Proteome of human QH (CP-A) Barrett's oesophagus cells in culture (1 to 392 of 3534)

QH, also called CP-A, is a human cell line derived from Barrett's oesophagus, the metaplastic lining that can progress to oesophageal adenocarcinoma. The cells were grown in bronchial epithelial growth medium and exposed for 48 hours to albumin alone or to albumin carrying palmitate, a saturated fatty acid, or oleate, a monounsaturated one. This page pools all three conditions to show the overall protein content of the line.

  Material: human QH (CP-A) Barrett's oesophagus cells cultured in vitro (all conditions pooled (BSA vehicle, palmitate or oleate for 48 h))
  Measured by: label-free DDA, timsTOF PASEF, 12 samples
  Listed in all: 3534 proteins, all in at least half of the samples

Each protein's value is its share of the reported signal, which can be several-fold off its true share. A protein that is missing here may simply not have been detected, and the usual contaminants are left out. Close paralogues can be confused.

Gene,Description,Share (%),Seen in
ACTB,"Actin, cytoplasmic 1",1.7,12/12
H2AC7,Histone H2A type 1-D,1.2,12/12
LGALS1,Galectin-1,1,12/12
PKM,Pyruvate kinase PKM,1,12/12
H3C15,Histone H3.2,0.95,12/12
GAPDH,Glyceraldehyde-3-phosphate dehydrogenase,0.94,12/12
H4C1,Histone H4,0.8,12/12
CALR,Calreticulin,0.75,12/12
S100A6,Protein S100-A6,0.69,12/12
MDH2,"Malate dehydrogenase, mitochondrial",0.65,12/12
PPIA,Peptidyl-prolyl cis-trans isomerase A,0.63,12/12
HSPA8,Heat shock cognate 71 kDa protein,0.62,12/12
HSPA5,Endoplasmic reticulum chaperone BiP,0.57,12/12
TMSB10,Thymosin beta-10,0.56,12/12
MYH9,Myosin-9,0.56,12/12
MYL12B/MYL12A,Myosin regulatory light chain 12B,0.56,12/12
ANXA2/ANXA2P2,Annexin A2,0.54,12/12
PGK1,Phosphoglycerate kinase 1,0.53,12/12
HSP90AA1,Heat shock protein HSP 90-alpha,0.51,12/12
TUBA1B,Tubulin alpha-1B chain,0.48,12/12
TUBB4B,Tubulin beta-4B chain,0.47,12/12
LMNA,Prelamin-A/C,0.46,12/12
CALU,Calumenin,0.46,12/12
PRDX6,Peroxiredoxin-6,0.46,12/12
ANXA5,Annexin A5,0.46,12/12
EEF1A1/EEF1A1P5,Elongation factor 1-alpha 1,0.46,12/12
CFL1,Cofilin-1,0.44,12/12
S100A10,Protein S100-A10,0.43,12/12
NME2,Nucleoside diphosphate kinase B,0.43,12/12
YWHAB,14-3-3 protein beta/alpha,0.42,12/12
TGM2,Protein-glutamine gamma-glutamyltransferase 2,0.41,12/12
PDIA3,Protein disulfide-isomerase A3,0.4,12/12
EEF2,Elongation factor 2,0.4,12/12
AKR1B1,Aldo-keto reductase family 1 member B1,0.39,12/12
HSPD1,"60 kDa heat shock protein, mitochondrial",0.38,12/12
HSPE1,"10 kDa heat shock protein, mitochondrial",0.38,12/12
NPM1,Nucleophosmin,0.38,12/12
CYCS,Cytochrome c,0.37,12/12
YWHAE,14-3-3 protein epsilon,0.37,12/12
RPSA,Small ribosomal subunit protein uS2,0.36,12/12
ALDOA,Fructose-bisphosphate aldolase A,0.36,12/12
LDHB,L-lactate dehydrogenase B chain,0.34,12/12
HSP90B1,Endoplasmin,0.33,12/12
H3-7,Histone H3-7,0.33,12/12
P4HB,Protein disulfide-isomerase,0.32,12/12
ATP5F1B,"ATP synthase F(1) complex subunit beta, mitochondrial",0.31,12/12
SLC25A6,ADP/ATP translocase 3,0.29,12/12
TPM4,Tropomyosin alpha-4 chain,0.28,12/12
TPI1,Triosephosphate isomerase,0.28,12/12
HNRNPA1/HNRNPA1L2,Heterogeneous nuclear ribonucleoprotein A1,0.28,12/12
YWHAZ,14-3-3 protein zeta/delta,0.27,12/12
ARF1/ARF3,ADP-ribosylation factor 1,0.27,12/12
CLTC,Clathrin heavy chain 1,0.27,12/12
TPM3,Tropomyosin alpha-3 chain,0.26,12/12
HSP90AB1,Heat shock protein HSP 90-beta,0.25,12/12
AURKB,Aurora kinase B,0.25,12/12
CD59,CD59 glycoprotein,0.25,12/12
HSPB1,Heat shock protein beta-1,0.23,12/12
PDIA6,Protein disulfide-isomerase A6,0.23,12/12
GPI,Glucose-6-phosphate isomerase,0.23,12/12
PRDX1,Peroxiredoxin-1,0.23,12/12
CALM3/CALM2/CALM1,Calmodulin-3,0.23,12/12
DLD,"Dihydrolipoyl dehydrogenase, mitochondrial",0.23,12/12
HSPA1B/HSPA1A,Heat shock 70 kDa protein 1B,0.23,12/12
ATP6V1E1/ATP6V1E2,V-type proton ATPase subunit E 1,0.22,12/12
CTSD,Cathepsin D,0.22,12/12
ACTN4,Alpha-actinin-4,0.21,12/12
ACTA1/ACTC1/ACTG2/…,"Actin, alpha skeletal muscle",0.21,12/12
ENO1,Alpha-enolase,0.21,12/12
MDH1,"Malate dehydrogenase, cytoplasmic",0.21,12/12
HNRNPA2B1,Heterogeneous nuclear ribonucleoproteins A2/B1,0.21,12/12
PFKP,"ATP-dependent 6-phosphofructokinase, platelet type",0.21,12/12
RPL8,Large ribosomal subunit protein uL2,0.2,12/12
HDGF,Hepatoma-derived growth factor,0.2,12/12
MIF,Macrophage migration inhibitory factor,0.2,12/12
RPL15,Large ribosomal subunit protein eL15,0.2,12/12
TKT,Transketolase,0.2,12/12
TMSB4X,Thymosin beta-4,0.2,12/12
SLC25A11,Mitochondrial 2-oxoglutarate/malate carrier protein,0.2,12/12
LDHA,L-lactate dehydrogenase A chain,0.2,12/12
MTPN,Myotrophin,0.2,12/12
XRCC6,X-ray repair cross-complementing protein 6,0.2,12/12
FUCA1,Tissue alpha-L-fucosidase,0.19,12/12
PLEC,Plectin,0.19,12/12
TRAM1,Translocating chain-associated membrane protein 1,0.19,12/12
ANXA6,Annexin A6,0.19,12/12
MAOA,Amine oxidase [flavin-containing] A,0.18,12/12
ENPP4,Bis(5'-adenosyl)-triphosphatase ENPP4,0.18,12/12
MYDGF,Myeloid-derived growth factor,0.18,12/12
RPS11,Small ribosomal subunit protein uS17,0.18,12/12
RPN1,Dolichyl-diphosphooligosaccharide--protein glycosyltransferase subunit 1,0.18,12/12
SOD1,Superoxide dismutase [Cu-Zn],0.17,12/12
G6PD,Glucose-6-phosphate 1-dehydrogenase,0.17,12/12
RPL32,Large ribosomal subunit protein eL32,0.17,12/12
STIP1,Stress-induced-phosphoprotein 1,0.17,12/12
KRT8,"Keratin, type II cytoskeletal 8",0.17,12/12
C1QBP,"Complement component 1 Q subcomponent-binding protein, mitochondrial",0.17,12/12
HNRNPF,Heterogeneous nuclear ribonucleoprotein F,0.16,12/12
PGAM1,Phosphoglycerate mutase 1,0.16,12/12
GNB2,Guanine nucleotide-binding protein G(I)/G(S)/G(T) subunit beta-2,0.16,12/12
H2BC13/H2BC14/H2BC15/…,Histone H2B type 1-L,0.16,12/12
RPL18,Large ribosomal subunit protein eL18,0.16,12/12
NNMT,Nicotinamide N-methyltransferase,0.16,12/12
RACK1,Small ribosomal subunit protein RACK1,0.16,12/12
FKBP5,Peptidyl-prolyl cis-trans isomerase FKBP5,0.16,12/12
PPIB,Peptidyl-prolyl cis-trans isomerase B,0.16,12/12
RPL11,Large ribosomal subunit protein uL5,0.16,12/12
KRT7,"Keratin, type II cytoskeletal 7",0.15,12/12
RPL4,Large ribosomal subunit protein uL4,0.15,12/12
FLNA,Filamin-A,0.15,12/12
SERPINB5,Serpin B5,0.15,12/12
RPL17,Large ribosomal subunit protein uL22,0.15,12/12
HSPH1,Heat shock protein 105 kDa,0.15,12/12
HSPA9,"Stress-70 protein, mitochondrial",0.15,12/12
THY1,Thy-1 membrane glycoprotein,0.15,12/12
UQCRH,"Cytochrome b-c1 complex subunit 6, mitochondrial",0.15,12/12
GNB1,Guanine nucleotide-binding protein G(I)/G(S)/G(T) subunit beta-1,0.14,12/12
RPLP2,Large ribosomal subunit protein P2,0.14,12/12
PDIA4,Protein disulfide-isomerase A4,0.14,12/12
SERPINH1,Serpin H1,0.14,12/12
ACTN1,Alpha-actinin-1,0.14,12/12
STOML2,"Stomatin-like protein 2, mitochondrial",0.14,12/12
HNRNPK,Heterogeneous nuclear ribonucleoprotein K,0.13,12/12
HNRNPL,Heterogeneous nuclear ribonucleoprotein L,0.13,12/12
CDC37,Hsp90 co-chaperone Cdc37,0.13,12/12
CACYBP,Calcyclin-binding protein,0.13,12/12
CTSB,Cathepsin B,0.13,12/12
CSRP1,Cysteine and glycine-rich protein 1,0.13,12/12
CAV1,Caveolin-1,0.13,12/12
MT2A/MT1G,Metallothionein-2,0.13,12/12
VCP,Transitional endoplasmic reticulum ATPase,0.13,12/12
PTGES3,Prostaglandin E synthase 3,0.13,12/12
EIF4A1,Eukaryotic initiation factor 4A-I,0.13,12/12
EHD2,EH domain-containing protein 2,0.13,12/12
MYL1/MYL3,"Myosin light chain 1/3, skeletal muscle isoform",0.13,12/12
PLS3,Plastin-3,0.13,12/12
ATP5F1A,"ATP synthase F(1) complex subunit alpha, mitochondrial",0.13,12/12
RPS12,Small ribosomal subunit protein eS12,0.12,12/12
TUBB,Tubulin beta chain,0.12,12/12
SEPTIN11/SEPTIN6,Septin-11,0.12,12/12
RPL7A,Large ribosomal subunit protein eL8,0.12,12/12
ANXA1,Annexin A1,0.12,12/12
EIF1,Eukaryotic translation initiation factor 1,0.12,12/12
RPS7,Small ribosomal subunit protein eS7,0.12,12/12
LRPPRC,"Leucine-rich PPR motif-containing protein, mitochondrial",0.12,12/12
SEPTIN2,Septin-2,0.12,12/12
ACO2,"Aconitate hydratase, mitochondrial",0.12,12/12
GANAB,Neutral alpha-glucosidase AB,0.12,12/12
SH3BGRL3,SH3 domain-binding glutamic acid-rich-like protein 3,0.12,12/12
PON2,Serum paraoxonase/arylesterase 2,0.12,12/12
LRRC59,Leucine-rich repeat-containing protein 59,0.12,12/12
TLN1,Talin-1,0.12,12/12
CCT4,T-complex protein 1 subunit delta,0.12,12/12
ATP5MF,"ATP synthase F(0) complex subunit f, mitochondrial",0.12,12/12
NCL,Nucleolin,0.12,12/12
ABRACL,Costars family protein ABRACL,0.12,12/12
PARK7,Parkinson disease protein 7,0.12,12/12
GSTK1,Glutathione S-transferase kappa 1,0.11,12/12
PRKCD,Protein kinase C delta type,0.11,12/12
PHB2,Prohibitin-2,0.11,12/12
FLOT2,Flotillin-2,0.11,12/12
DSTN,Destrin,0.11,12/12
FSCN1,Fascin,0.11,12/12
COMT,Catechol O-methyltransferase,0.11,12/12
PRDX2,Peroxiredoxin-2,0.11,12/12
RPL28,Large ribosomal subunit protein eL28,0.11,12/12
DBI,Acyl-CoA-binding protein,0.11,12/12
ARHGDIA,Rho GDP-dissociation inhibitor 1,0.11,12/12
HNRNPU,Heterogeneous nuclear ribonucleoprotein U,0.11,12/12
TPT1,Translationally-controlled tumor protein,0.11,12/12
RPL6,Large ribosomal subunit protein eL6,0.11,12/12
HSP90AB2P,Putative heat shock protein HSP 90-beta 2,0.11,12/12
HNRNPA3,Heterogeneous nuclear ribonucleoprotein A3,0.11,12/12
FH,"Fumarate hydratase, mitochondrial",0.11,12/12
PPP2CA/PPP2CB,Serine/threonine-protein phosphatase 2A catalytic subunit alpha isoform,0.11,12/12
MAOB,Amine oxidase [flavin-containing] B,0.11,12/12
UQCRC1,"Cytochrome b-c1 complex subunit 1, mitochondrial",0.11,12/12
FLNB,Filamin-B,0.11,12/12
HNRNPH1,Heterogeneous nuclear ribonucleoprotein H,0.11,12/12
ITGA3,Integrin alpha-3,0.1,12/12
RPL30,Large ribosomal subunit protein eL30,0.1,12/12
OXSR1,Serine/threonine-protein kinase OSR1,0.1,12/12
RPS13,Small ribosomal subunit protein uS15,0.1,12/12
CKAP4,Cytoskeleton-associated protein 4,0.1,12/12
IDH1,Isocitrate dehydrogenase [NADP] cytoplasmic,0.1,12/12
KIF18A,Kinesin-like protein KIF18A,0.1,12/12
GSN,Gelsolin,0.1,12/12
YWHAG,14-3-3 protein gamma,0.1,12/12
CCT3,T-complex protein 1 subunit gamma,0.1,12/12
RPL7,Large ribosomal subunit protein uL30,0.1,12/12
BSG,Basigin,0.1,12/12
EIF5A/EIF5AL1,Eukaryotic translation initiation factor 5A-1,0.1,12/12
ACSL1,Long-chain-fatty-acid--CoA ligase 1,0.1,12/12
ARFGEF2,Brefeldin A-inhibited guanine nucleotide-exchange protein 2,0.1,12/12
S100A2,Protein S100-A2,0.099,12/12
HDLBP,Vigilin,0.099,12/12
SND1,Staphylococcal nuclease domain-containing protein 1,0.099,12/12
NDUFAB1,"Acyl carrier protein, mitochondrial",0.098,12/12
PFN1,Profilin-1,0.098,12/12
ATP5PB,"ATP synthase peripheral stalk subunit b, mitochondrial",0.098,12/12
GSTP1,Glutathione S-transferase P,0.098,12/12
RPL10A,Large ribosomal subunit protein uL1,0.097,12/12
S100A11,Protein S100-A11,0.097,12/12
TCP1,T-complex protein 1 subunit alpha,0.095,12/12
CCT6A,T-complex protein 1 subunit zeta,0.095,12/12
RPS15A,Small ribosomal subunit protein uS8,0.095,12/12
RPL5,Large ribosomal subunit protein uL18,0.094,12/12
RPL38,Large ribosomal subunit protein eL38,0.094,12/12
VDAC1,Non-selective voltage-gated ion channel VDAC1,0.094,12/12
RPS3A,Small ribosomal subunit protein eS1,0.094,12/12
MARCKS,Myristoylated alanine-rich C-kinase substrate,0.094,12/12
CYB5R3,NADH-cytochrome b5 reductase 3,0.092,12/12
COPA,Coatomer subunit alpha,0.092,12/12
ITGB1,Integrin beta-1,0.092,12/12
TAGLN2,Transgelin-2,0.091,12/12
UQCRB,Cytochrome b-c1 complex subunit 7,0.091,12/12
RPS18,Small ribosomal subunit protein uS13,0.091,12/12
RRBP1,Ribosome-binding protein 1,0.09,12/12
EEF1G,Elongation factor 1-gamma,0.09,12/12
HNRNPD,Heterogeneous nuclear ribonucleoprotein D0,0.09,12/12
PEBP1,Phosphatidylethanolamine-binding protein 1,0.09,12/12
EZR,Ezrin,0.09,12/12
CDA,Cytidine deaminase,0.09,12/12
RPS19,Small ribosomal subunit protein eS19,0.089,12/12
CNDP2,Cytosolic non-specific dipeptidase,0.089,12/12
TMED10,Transmembrane emp24 domain-containing protein 10,0.089,12/12
FKBP1A,Peptidyl-prolyl cis-trans isomerase FKBP1A,0.088,12/12
PRKDC,DNA-dependent protein kinase catalytic subunit,0.088,12/12
RNH1,Ribonuclease inhibitor,0.088,12/12
EEF1B2,Elongation factor 1-beta,0.087,12/12
ARPC4,Actin-related protein 2/3 complex subunit 4,0.087,12/12
CBX3,Chromobox protein homolog 3,0.087,12/12
USP16,Ubiquitin carboxyl-terminal hydrolase 16,0.087,12/12
SLC7A5,Large neutral amino acids transporter small subunit 1,0.087,12/12
LMAN1,Protein ERGIC-53,0.086,12/12
GOT1,"Aspartate aminotransferase, cytoplasmic",0.086,12/12
IMMT,MICOS complex subunit MIC60,0.086,12/12
ACAA2,"3-ketoacyl-CoA thiolase, mitochondrial",0.086,12/12
ARPC1B,Actin-related protein 2/3 complex subunit 1B,0.086,12/12
IDH3B,"Isocitrate dehydrogenase [NAD] subunit beta, mitochondrial",0.086,12/12
FILIP1L,Filamin A-interacting protein 1-like,0.086,10/12
IDH2,"Isocitrate dehydrogenase [NADP], mitochondrial",0.085,12/12
MSN,Moesin,0.085,12/12
KHDRBS1,"KH domain-containing, RNA-binding, signal transduction-associated protein 1",0.085,12/12
TUFM,"Elongation factor Tu, mitochondrial",0.084,12/12
APMAP,Adipocyte plasma membrane-associated protein,0.084,12/12
NDUFA8,NADH dehydrogenase [ubiquinone] 1 alpha subcomplex subunit 8,0.084,12/12
CAND1,Cullin-associated NEDD8-dissociated protein 1,0.083,12/12
CAPNS1,Calpain small subunit 1,0.083,12/12
HNRNPC,Heterogeneous nuclear ribonucleoproteins C1/C2,0.082,12/12
RPN2,Dolichyl-diphosphooligosaccharide--protein glycosyltransferase subunit 2,0.082,12/12
HMGB1,High mobility group protein B1,0.082,12/12
PSMB3,Proteasome subunit beta type-3,0.082,12/12
CCT2,T-complex protein 1 subunit beta,0.082,12/12
RPS8,Small ribosomal subunit protein eS8,0.081,12/12
TUBB8,Tubulin beta-8 chain,0.081,12/12
CANX,Calnexin,0.08,12/12
RCN1,Reticulocalbin-1,0.08,12/12
TNFSF13B,Tumor necrosis factor ligand superfamily member 13B,0.079,12/12
HK1,Hexokinase-1,0.079,12/12
SDHA,"Succinate dehydrogenase [ubiquinone] flavoprotein subunit, mitochondrial",0.079,12/12
RPLP0,Large ribosomal subunit protein uL10,0.079,12/12
OGFR,Opioid growth factor receptor,0.078,12/12
RAB11B/RAB11A,Ras-related protein Rab-11B,0.078,12/12
UGP2,UTP--glucose-1-phosphate uridylyltransferase,0.078,12/12
YBX1,Y-box-binding protein 1,0.077,12/12
DDX39B,Spliceosome RNA helicase DDX39B,0.077,12/12
H2AZ2/H2AZ1,Histone H2A.V,0.077,12/12
RMDN2,Regulator of microtubule dynamics protein 2,0.077,12/12
RPS15,Small ribosomal subunit protein uS19,0.076,12/12
ACADVL,"Very long-chain specific acyl-CoA dehydrogenase, mitochondrial",0.076,12/12
ALDH2,"Aldehyde dehydrogenase, mitochondrial",0.076,12/12
ACTR3,Actin-related protein 3,0.076,12/12
COX17,Cytochrome c oxidase copper chaperone,0.075,12/12
PRDX3,"Thioredoxin-dependent peroxide reductase, mitochondrial",0.075,12/12
ARL8B,ADP-ribosylation factor-like protein 8B,0.074,12/12
H1-2,Histone H1.2,0.074,12/12
AHCY,Adenosylhomocysteinase,0.074,12/12
HSD17B12,Very-long-chain 3-oxoacyl-CoA reductase,0.074,12/12
DDT/DDTL,D-dopachrome decarboxylase,0.074,12/12
HMGA1,High mobility group protein HMG-I/HMG-Y,0.074,12/12
ENAH,Protein enabled homolog,0.073,12/12
RPL21,Large ribosomal subunit protein eL21,0.073,12/12
OTUB1,Ubiquitin thioesterase OTUB1,0.073,12/12
PMPCB,Mitochondrial-processing peptidase subunit beta,0.073,12/12
RUVBL1,RuvB-like 1,0.073,12/12
YBX3,Y-box-binding protein 3,0.073,12/12
EGFR,Epidermal growth factor receptor,0.072,12/12
GLS,"Glutaminase kidney isoform, mitochondrial",0.072,12/12
KRT19,"Keratin, type I cytoskeletal 19",0.072,12/12
EIF2S3/EIF2S3B,Eukaryotic translation initiation factor 2 subunit 3,0.071,12/12
GIPC2,PDZ domain-containing protein GIPC2,0.071,12/12
ARHGAP17,Rho GTPase-activating protein 17,0.071,12/12
LAMTOR5,Ragulator complex protein LAMTOR5,0.07,12/12
MYO5A,Unconventional myosin-Va,0.07,12/12
CAP1,Adenylyl cyclase-associated protein 1,0.07,12/12
EIF4G1,Eukaryotic translation initiation factor 4 gamma 1,0.069,12/12
ST13/ST13P4,Hsc70-interacting protein,0.069,12/12
CLIC1,Chloride intracellular channel protein 1,0.069,12/12
RPS24,Small ribosomal subunit protein eS24,0.068,12/12
PTBP1,Polypyrimidine tract-binding protein 1,0.068,12/12
ATP1A1,Sodium/potassium-transporting ATPase subunit alpha-1,0.068,12/12
BCAP31,B-cell receptor-associated protein 31,0.067,12/12
SRP14,Signal recognition particle 14 kDa protein,0.067,12/12
NOL8,Nucleolar protein 8,0.067,12/12
GAGE1/GAGE4/GAGE12F/…,G antigen 1,0.067,12/12
PPA1,Inorganic pyrophosphatase,0.067,12/12
PRDX5,"Peroxiredoxin-5, mitochondrial",0.066,12/12
YWHAH,14-3-3 protein eta,0.066,12/12
PSMD2,26S proteasome non-ATPase regulatory subunit 2,0.066,12/12
FTH1,Ferritin heavy chain,0.066,12/12
TMED2,Transmembrane emp24 domain-containing protein 2,0.065,12/12
RPL27,Large ribosomal subunit protein eL27,0.065,12/12
SPTAN1,"Spectrin alpha chain, non-erythrocytic 1",0.065,12/12
SERBP1,SERPINE1 mRNA-binding protein 1,0.065,12/12
OGDH,2-oxoglutarate dehydrogenase complex component E1,0.065,12/12
HADHB,"Trifunctional enzyme subunit beta, mitochondrial",0.064,12/12
AK1,Adenylate kinase isoenzyme 1,0.064,12/12
ERP44,Endoplasmic reticulum resident protein 44,0.064,12/12
IL1R2,Interleukin-1 receptor type 2,0.064,12/12
SF3A3,Splicing factor 3A subunit 3,0.064,12/12
SLC3A2,Amino acid transporter heavy chain SLC3A2,0.064,12/12
VDAC2,Non-selective voltage-gated ion channel VDAC2,0.064,12/12
RPS20,Small ribosomal subunit protein uS10,0.064,12/12
UQCRC2,"Cytochrome b-c1 complex subunit 2, mitochondrial",0.063,12/12
PRCP,Lysosomal Pro-X carboxypeptidase,0.063,12/12
MT1X,Metallothionein-1X,0.063,12/12
MPRIP,Myosin phosphatase Rho-interacting protein,0.063,12/12
KIAA1671,Uncharacterized protein KIAA1671,0.063,12/12
MGST1,Microsomal glutathione S-transferase 1,0.063,12/12
ARPC2,Actin-related protein 2/3 complex subunit 2,0.063,12/12
PSMA6,Proteasome subunit alpha type-6,0.063,12/12
MACROH2A1,Core histone macro-H2A.1,0.063,12/12
H1-5,Histone H1.5,0.062,12/12
UBA1,Ubiquitin-like modifier-activating enzyme 1,0.062,12/12
NARS1,"Asparagine--tRNA ligase, cytoplasmic",0.062,12/12
TXNDC5,Thioredoxin domain-containing protein 5,0.062,12/12
CAPZA2,F-actin-capping protein subunit alpha-2,0.062,12/12
ALYREF,THO complex subunit 4,0.062,12/12
PPA2,"Inorganic pyrophosphatase 2, mitochondrial",0.062,12/12
ARL1,ADP-ribosylation factor-like protein 1,0.062,12/12
PCNP,PEST proteolytic signal-containing nuclear protein,0.062,12/12
HNRNPM,Heterogeneous nuclear ribonucleoprotein M,0.062,12/12
PSME2,Proteasome activator complex subunit 2,0.061,12/12
RPS27A,Ubiquitin-ribosomal protein eS31 fusion protein,0.061,12/12
RPL3,Large ribosomal subunit protein uL3,0.061,12/12
CAPZB,F-actin-capping protein subunit beta,0.061,12/12
STAM2,Signal transducing adapter molecule 2,0.061,12/12
GNAI2,Guanine nucleotide-binding protein G(i) subunit alpha-2,0.061,12/12
MYL6,Myosin light polypeptide 6,0.061,12/12
RPS17,Small ribosomal subunit protein eS17,0.061,12/12
PRPF19,Pre-mRNA-processing factor 19,0.061,12/12
RAN,GTP-binding nuclear protein Ran,0.06,12/12
COX5B,"Cytochrome c oxidase subunit 5B, mitochondrial",0.06,12/12
MYO1C,Unconventional myosin-Ic,0.06,12/12
KPNB1,Importin subunit beta-1,0.059,12/12
PCMT1,Protein-L-isoaspartate(D-aspartate) O-methyltransferase,0.059,12/12
COPB1,Coatomer subunit beta,0.059,12/12
SFN,14-3-3 protein sigma,0.059,12/12
RPS25,Small ribosomal subunit protein eS25,0.059,12/12
IMPDH2,Inosine-5'-monophosphate dehydrogenase 2,0.059,12/12
IQGAP1,Ras GTPase-activating-like protein IQGAP1,0.059,12/12
TBCA,Tubulin-specific chaperone A,0.058,12/12
PLCG1,"1-phosphatidylinositol 4,5-bisphosphate phosphodiesterase gamma-1",0.058,11/12
RBMX,"RNA-binding motif protein, X chromosome",0.058,12/12
SEC61A1,Protein transport protein Sec61 subunit alpha isoform 1,0.058,12/12
MVP,Major vault protein,0.057,12/12
HSPA4,Heat shock 70 kDa protein 4,0.057,12/12
DECR1,"2,4-dienoyl-CoA reductase [(3E)-enoyl-CoA-producing], mitochondrial",0.057,12/12
RPL10,Large ribosomal subunit protein uL16,0.057,12/12
EEF1D,Elongation factor 1-delta,0.057,12/12
RPL23A,Large ribosomal subunit protein uL23,0.057,12/12
CLIC4,Chloride intracellular channel protein 4,0.057,12/12
PDCD5,Programmed cell death protein 5,0.057,12/12
GBP1,Guanylate-binding protein 1,0.056,12/12
GPX1,Glutathione peroxidase 1,0.056,12/12
RPL26,Large ribosomal subunit protein uL24,0.056,12/12
KYNU,Kynureninase,0.056,12/12
CYC1,"Cytochrome c1, heme protein, mitochondrial",0.056,12/12
PAGE5,P antigen family member 5,0.056,12/12
SFXN1,Sideroflexin-1,0.056,12/12
NACA,Nascent polypeptide-associated complex subunit alpha,0.055,12/12
PLIN3,Perilipin-3,0.055,12/12
ACADM,"Medium-chain specific acyl-CoA dehydrogenase, mitochondrial",0.055,12/12
NDUFB9,NADH dehydrogenase [ubiquinone] 1 beta subcomplex subunit 9,0.055,12/12
DYNC1H1,Cytoplasmic dynein 1 heavy chain 1,0.055,12/12
HINT1,Adenosine 5'-monophosphoramidase HINT1,0.055,12/12
RPRD2,Regulation of nuclear pre-mRNA domain-containing protein 2,0.055,12/12
MRTO4,mRNA turnover protein 4 homolog,0.054,12/12
RIC8A,Chaperone Ric-8A,0.054,12/12
PLOD3,Multifunctional procollagen lysine hydroxylase and glycosyltransferase LH3,0.054,12/12
CHCHD3,MICOS complex subunit MIC19,0.054,12/12

Cytoskeletal actin, histones, glycolytic enzymes such as pyruvate kinase and GAPDH, and ER chaperones including calreticulin and BiP dominate the top of the list, typical of a proliferating cultured cell. Galectin-1, transglutaminase 2 and aldose reductase also rank highly, while keratins are not among the most abundant proteins.